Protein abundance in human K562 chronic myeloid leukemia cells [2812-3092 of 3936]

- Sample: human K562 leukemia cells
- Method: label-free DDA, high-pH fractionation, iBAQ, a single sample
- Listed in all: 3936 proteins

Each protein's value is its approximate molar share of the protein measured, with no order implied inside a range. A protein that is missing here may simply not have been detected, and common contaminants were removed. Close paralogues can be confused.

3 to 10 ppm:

| gene | protein |
| --- | --- |
| AAK1 | AP2-associated protein kinase 1 |
| AARSD1 | Alanyl-tRNA editing protein Aarsd1 |
| ACOT9 | Acyl-coenzyme A thioesterase 9, mitochondrial |
| ACSL1 | Long-chain-fatty-acid--CoA ligase 1 |
| ADA | Adenosine deaminase |
| ADGRE5 | Adhesion G protein-coupled receptor E5 |
| AFG3L2 | Mitochondrial inner membrane m-AAA protease component AFG3L2 |
| AHNAK | Neuroblast differentiation-associated protein AHNAK |
| AKAP9 | A-kinase anchor protein 9 |
| ANAPC1 | Anaphase-promoting complex subunit 1 |
| ANAPC11 | Anaphase-promoting complex subunit 11 |
| ANAPC2 | Anaphase-promoting complex subunit 2 |
| ANAPC7 | Anaphase-promoting complex subunit 7 |
| ANKHD1 | Ankyrin repeat and KH domain-containing protein 1 |
| ANKZF1 | tRNA endonuclease ANKZF1 |
| AP3B1 | AP-3 complex subunit beta-1 |
| AP4B1 | AP-4 complex subunit beta-1 |
| APOOL | MICOS complex subunit MIC27 |
| APPL1 | DCC-interacting protein 13-alpha |
| ARAP1 | Arf-GAP with Rho-GAP domain, ANK repeat and PH domain-containing protein 1 |
| ARFGEF2 | Brefeldin A-inhibited guanine nucleotide-exchange protein 2 |
| ARHGEF7 | Rho guanine nucleotide exchange factor 7 |
| ARID2 | AT-rich interactive domain-containing protein 2 |
| ARRB2 | Beta-arrestin-2 |
| ASCC2 | Activating signal cointegrator 1 complex subunit 2 |
| ASCC3 | Activating signal cointegrator 1 complex subunit 3 |
| ATAD2 | ATPase family AAA domain-containing protein 2 |
| ATF2 | Cyclic AMP-dependent transcription factor ATF-2 |
| ATP6AP1 | V-type proton ATPase subunit S1 |
| ATP7B | Copper-transporting ATPase 2 |
| ATXN2 | Ataxin-2 |
| BCCIP | BRCA2 and CDKN1A-interacting protein |
| BICD2 | Protein bicaudal D homolog 2 |
| BLM | RecQ-like DNA helicase BLM |
| BPTF | Nucleosome-remodeling factor subunit BPTF |
| BRCC3 | Lys-63-specific deubiquitinase BRCC36 |
| BUB1 | Mitotic checkpoint serine/threonine-protein kinase BUB1 |
| C3orf38 | Uncharacterized protein C3orf38 |
| CARD9 | Caspase recruitment domain-containing protein 9 |
| CASP2 | Caspase-2 |
| CBR1 | Carbonyl reductase [NADPH] 1 |
| CCDC117 | Coiled-coil domain-containing protein 117 |
| CCDC85C | Coiled-coil domain-containing protein 85C |
| CCNB1 | G2/mitotic-specific cyclin-B1 |
| CCPG1 | Cell cycle progression protein 1 |
| CDAN1 | Codanin-1 |
| CDH19 | Cadherin-19 |
| CDIN1 | CDAN1-interacting nuclease 1 |
| CDK5RAP1 | Mitochondrial tRNA methylthiotransferase CDK5RAP1 |
| CEP97 | Centrosomal protein of 97 kDa |
| CHD1L | Chromodomain-helicase-DNA-binding protein 1-like |
| CHD8 | Chromodomain-helicase-DNA-binding protein 8 |
| CIT | Citron Rho-interacting kinase |
| CKAP2 | Cytoskeleton-associated protein 2 |
| CLASP2 | CLIP-associating protein 1 |
| CLK4/CLK1 | Dual specificity protein kinase CLK4 |
| CLPTM1 | Putative lipid scramblase CLPTM1 |
| CNNM3 | Metal transporter CNNM3 |
| COA4 | Cytochrome c oxidase assembly factor 4 homolog, mitochondrial |
| COG4 | Conserved oligomeric Golgi complex subunit 4 |
| CPNE2 | Copine-2 |
| CSNK1D | Casein kinase I isoform delta |
| DCAF1 | DDB1- and CUL4-associated factor 1 |
| DCAF10 | DDB1- and CUL4-associated factor 10 |
| DCAF12 | DDB1- and CUL4-associated factor 12 |
| DECR2 | Peroxisomal 2,4-dienoyl-CoA reductase [(3E)-enoyl-CoA-producing] |
| DFFB | DNA fragmentation factor subunit beta |
| DHX29 | ATP-dependent RNA helicase DHX29 |
| DHX33 | ATP-dependent RNA helicase DHX33 |
| DHX40 | Probable ATP-dependent RNA helicase DHX40 |
| DHX8 | ATP-dependent RNA helicase DHX8 |
| DIS3L | DIS3-like exonuclease 1 |
| DLGAP4 | Disks large-associated protein 4 |
| DLGAP5 | Disks large-associated protein 5 |
| DMTN | Dematin |
| DNAJC2 | DnaJ homolog subfamily C member 2 |
| DOCK2 | Dedicator of cytokinesis protein 2 |
| DPH5 | Diphthine methyl ester synthase |
| DUS2 | tRNA-dihydrouridine(20) synthase [NAD(P)+]-like |
| DVL2 | Segment polarity protein dishevelled homolog DVL-2 |
| EHMT2 | Histone-lysine N-methyltransferase EHMT2 |
| EIF2AK2 | Interferon-induced, double-stranded RNA-activated protein kinase |
| EIF4ENIF1 | Eukaryotic translation initiation factor 4E transporter |
| ENOPH1 | Enolase-phosphatase E1 |
| EP400 | E1A-binding protein p400 |
| ERAP1 | Endoplasmic reticulum aminopeptidase 1 |
| ERC1/ERC2 | ELKS/Rab6-interacting/CAST family member 1 |
| ERO1A | ERO1-like protein alpha |
| EXD2 | Exonuclease 3'-5' domain-containing protein 2 |
| EXOC1 | Exocyst complex component 1 |
| EXOC2 | Exocyst complex component 2 |
| EXOC4 | Exocyst complex component 4 |
| FAM98C | Protein FAM98C |
| FAR1 | Fatty acyl-CoA reductase 1 |
| FBXO11 | F-box only protein 11 |
| FCHSD2 | F-BAR and double SH3 domains protein 2 |
| FLYWCH2 | FLYWCH family member 2 |
| GAA | Lysosomal alpha-glucosidase |
| GAK | Cyclin-G-associated kinase |
| GALNT1 | Polypeptide N-acetylgalactosaminyltransferase 1 |
| GALNT7 | N-acetylgalactosaminyltransferase 7 |
| GDAP2 | Ganglioside-induced differentiation-associated protein 2 |
| GNPAT | Dihydroxyacetone phosphate acyltransferase |
| GRB10 | Growth factor receptor-bound protein 10 |
| GRIPAP1 | GRIP1-associated protein 1 |
| GSE1 | Genetic suppressor element 1 |
| GSS | Glutathione synthetase |
| HEATR5B | HEAT repeat-containing protein 5B |
| HERC4 | Probable E3 ubiquitin-protein ligase HERC4 |
| HIP1R | Huntingtin-interacting protein 1-related protein |
| HJURP | Holliday junction recognition protein |
| HLA-A | HLA class I histocompatibility antigen, A alpha chain |
| HNRNPH2 | Heterogeneous nuclear ribonucleoprotein H2 |
| HSPA2 | Heat shock-related 70 kDa protein 2 |
| IFT81 | Intraflagellar transport protein 81 homolog |
| IL2RG | Cytokine receptor common subunit gamma |
| INTS2 | Integrator complex subunit 2 |
| IQSEC1 | IQ motif and SEC7 domain-containing protein 1 |
| ISG20L2 | Interferon-stimulated 20 kDa exonuclease-like 2 |
| ITCH | E3 ubiquitin-protein ligase Itchy homolog |
| ITPK1 | Inositol-tetrakisphosphate 1-kinase |
| ITPR1 | Inositol 1,4,5-trisphosphate-gated calcium channel ITPR1 |
| KATNA1 | Katanin p60 ATPase-containing subunit A1 |
| KDM3B | Lysine-specific demethylase 3B |
| KIFBP | KIF-binding protein |
| LATS1 | Serine/threonine-protein kinase LATS1 |
| LBR | Delta(14)-sterol reductase LBR |
| LPIN1 | Phosphatidate phosphatase LPIN1 |
| LRBA | Lipopolysaccharide-responsive and beige-like anchor protein |
| LRP2 | Low-density lipoprotein receptor-related protein 2 |
| LUZP1 | Leucine zipper protein 1 |
| MAN2B1 | Lysosomal alpha-mannosidase |
| MAPK10 | Mitogen-activated protein kinase 10 |
| MAPK3 | Mitogen-activated protein kinase 3 |
| MAST2 | Microtubule-associated serine/threonine-protein kinase 2 |
| MCOLN1 | Mucolipin-1 |
| MECP2 | Methyl-CpG-binding protein 2 |
| METAP1 | Methionine aminopeptidase 1 |
| METTL1 | tRNA (guanine-N(7)-)-methyltransferase |
| METTL13 | eEF1A lysine and N-terminal methyltransferase |
| MFN2 | Mitofusin-2 |
| MGAT2 | Alpha-1,6-mannosyl-glycoprotein 2-beta-N-acetylglucosaminyltransferase |
| MIB1 | E3 ubiquitin-protein ligase MIB1 |
| MICAL3 | [F-actin]-monooxygenase MICAL3 |
| MMS19 | MMS19 nucleotide excision repair protein homolog |
| MRPL3 | Large ribosomal subunit protein uL3m |
| MRPS5 | Small ribosomal subunit protein uS5m |
| MTRR | Methionine synthase reductase |
| MYO18A | Unconventional myosin-XVIIIa |
| NAA30 | N-alpha-acetyltransferase 30 |
| NADK | NAD kinase |
| NAGK | N-acetyl-D-glucosamine kinase |
| NCAPG2 | Condensin-2 complex subunit G2 |
| NCEH1 | Neutral cholesterol ester hydrolase 1 |
| NCOA3 | Nuclear receptor coactivator 3 |
| NEDD1 | Protein NEDD1 |
| NFATC2 | Nuclear factor of activated T-cells, cytoplasmic 2 |
| NFRKB | Nuclear factor related to kappa-B-binding protein |
| NHEJ1 | Non-homologous end-joining factor 1 |
| NKAP | NF-kappa-B-activating protein |
| NPC1 | NPC intracellular cholesterol transporter 1 |
| OBSL1 | Obscurin-like protein 1 |
| OPLAH | 5-oxoprolinase |
| OS9 | Protein OS-9 |
| P3H1 | Prolyl 3-hydroxylase 1 |
| PACSIN1 | Protein kinase C and casein kinase substrate in neurons protein 1 |
| PAN3 | PAN2-PAN3 deadenylation complex subunit PAN3 |
| PARG | Poly(ADP-ribose) glycohydrolase |
| PATL1 | Protein PAT1 homolog 1 |
| PCYOX1L | Prenylcysteine oxidase 1-like |
| PHACTR4 | Phosphatase and actin regulator 4 |
| PHKG2 | Phosphorylase b kinase gamma catalytic chain, liver/testis isoform |
| PIEZO1 | Piezo-type mechanosensitive ion channel component 1 |
| PKN2 | Serine/threonine-protein kinase N2 |
| PLCB3 | 1-phosphatidylinositol 4,5-bisphosphate phosphodiesterase beta-3 |
| PLS3 | Plastin-3 |
| POLR3C | DNA-directed RNA polymerase III subunit RPC3 |
| POLR3E | DNA-directed RNA polymerase III subunit RPC5 |
| PPFIA1 | Liprin-alpha-1 |
| PPIL4 | Peptidyl-prolyl cis-trans isomerase-like 4 |
| PPIP5K2 | Inositol hexakisphosphate and diphosphoinositol-pentakisphosphate kinase 2 |
| PPTC7 | Protein phosphatase PTC7 homolog |
| PRDM10 | PR domain zinc finger protein 10 |
| PRKCI | Protein kinase C iota type |
| PRKCQ | Protein kinase C theta type |
| PRKD2 | Serine/threonine-protein kinase D2 |
| PRORP | Mitochondrial ribonuclease P catalytic subunit |
| PRUNE1 | Exopolyphosphatase PRUNE1 |
| PTPN23 | Tyrosine-protein phosphatase non-receptor type 23 |
| PTPN7 | Tyrosine-protein phosphatase non-receptor type 7 |
| PUS1 | Pseudouridylate synthase 1 homolog |
| PYGB | Glycogen phosphorylase, brain form |
| QTRT2 | Queuine tRNA-ribosyltransferase accessory subunit 2 |
| RABEP1 | Rab GTPase-binding effector protein 1 |
| RABEPK | Rab9 effector protein with kelch motifs |
| RALGAPB | Ral GTPase-activating protein subunit beta |
| RCC1L | RCC1-like G exchanging factor-like protein |
| RECQL4 | ATP-dependent DNA helicase Q4 |
| RIC8A | Chaperone Ric-8A |
| RIF1 | Telomere-associated protein RIF1 |
| RPE | Ribulose-phosphate 3-epimerase |
| RREB1 | Ras-responsive element-binding protein 1 |
| RSBN1 | Lysine-specific demethylase 9 |
| RSF1 | Remodeling and spacing factor 1 |
| RUSF1 | RUS family member 1 |
| S100PBP | S100P-binding protein |
| SHROOM1 | Protein Shroom1 |
| SHTN1 | Shootin-1 |
| SINHCAF | SIN3-HDAC complex-associated factor |
| SIPA1 | Signal-induced proliferation-associated protein 1 |
| SLC12A7 | Solute carrier family 12 member 7 |
| SLC27A4 | Long-chain fatty acid transport protein 4 |
| SLC4A1AP | Kanadaptin |
| SLK | STE20-like serine/threonine-protein kinase |
| SMARCAD1 | SWI/SNF-related matrix-associated actin-dependent regulator of chromatin subfamily A containing DEAD/H box 1 |
| SMARCC1 | SWI/SNF complex subunit SMARCC1 |
| SMG7 | Nonsense-mediated mRNA decay factor SMG7 |
| SPATS2 | Spermatogenesis-associated serine-rich protein 2 |
| SPTY2D1 | Protein SPT2 homolog |
| SRCAP | Helicase SRCAP |
| STIM1 | Stromal interaction molecule 1 |
| STXBP3 | Syntaxin-binding protein 3 |
| SUGP1 | SURP and G-patch domain-containing protein 1 |
| TADA3 | Transcriptional adapter 3 |
| TAF2 | Transcription initiation factor TFIID subunit 2 |
| TAF4 | Transcription initiation factor TFIID subunit 4 |
| TAF5 | Transcription initiation factor TFIID subunit 5 |
| TARS3 | Threonine--tRNA ligase 2, cytoplasmic |
| TAX1BP1 | Tax1-binding protein 1 |
| TBL1X/TBL1Y | F-box-like/WD repeat-containing protein TBL1X |
| TCF3 | Transcription factor E2-alpha |
| TGM2 | Protein-glutamine gamma-glutamyltransferase 2 |
| TIAL1 | Nucleolysin TIAR |
| TJP2 | Tight junction protein 2 |
| TMEM126A | Transmembrane protein 126A |
| TMEM214 | Transmembrane protein 214 |
| TNKS1BP1 | 182 kDa tankyrase-1-binding protein |
| TOPBP1 | DNA topoisomerase 2-binding protein 1 |
| TOR4A | Torsin-4A |
| TRAFD1 | TRAF-type zinc finger domain-containing protein 1 |
| TRAPPC11 | Trafficking protein particle complex subunit 11 |
| TRAPPC8 | Trafficking protein particle complex subunit 8 |
| TRIM32 | E3 ubiquitin-protein ligase TRIM32 |
| TRMT12 | tRNA wybutosine-synthesizing protein 2 homolog |
| TRMT13 | tRNA:m(4)X modification enzyme TRM13 homolog |
| TRMT1L | tRNA (guanine(27)-N(2))-dimethyltransferase |
| TRRAP | Transformation/transcription domain-associated protein |
| TTC1 | Tetratricopeptide repeat protein 1 |
| TTC19 | Tetratricopeptide repeat protein 19, mitochondrial |
| TUBGCP4 | Gamma-tubulin complex component 4 |
| TXLNG | Gamma-taxilin |
| UBE2C | Ubiquitin-conjugating enzyme E2 C |
| UBE3A | Ubiquitin-protein ligase E3A |
| UBE3C | Ubiquitin-protein ligase E3C |
| UBR3 | E3 ubiquitin-protein ligase UBR3 |
| UIMC1 | BRCA1-A complex subunit RAP80 |
| URGCP | Up-regulator of cell proliferation |
| USP19 | Ubiquitin carboxyl-terminal hydrolase 19 |
| USP48 | Ubiquitin carboxyl-terminal hydrolase 48 |
| USP8 | Ubiquitin carboxyl-terminal hydrolase 8 |
| VAC14 | Protein VAC14 homolog |
| VPS18 | Vacuolar protein sorting-associated protein 18 homolog |
| VPS33B | Vacuolar protein sorting-associated protein 33B |
| VRK2 | Serine/threonine-protein kinase VRK2 |
| WAPL | Wings apart-like protein homolog |
| WDR33 | pre-mRNA 3' end processing protein WDR33 |
| WNK4 | Serine/threonine-protein kinase WNK4 |
| WRAP73 | WD repeat-containing protein WRAP73 |
| XAB2 | Pre-mRNA-splicing factor SYF1 |
| XPA | DNA repair protein complementing XP-A cells |
| XPC | DNA repair protein complementing XP-C cells |
| XRN1 | 5'-3' exoribonuclease 1 |
| ZFPM1 | Zinc finger protein ZFPM1 |
| ZGPAT | Zinc finger CCCH-type with G patch domain-containing protein |
| ZMYM2 | Zinc finger MYM-type protein 2 |
| ZMYM4 | Zinc finger MYM-type protein 4 |
| ZNF274 | Neurotrophin receptor-interacting factor homolog |
| ZNF316 | Zinc finger protein 316 |
| ZNF384 | Zinc finger protein 384 |
| ZNF512 | Zinc finger protein 512 |
| ZNRF2 | E3 ubiquitin-protein ligase ZNRF2 |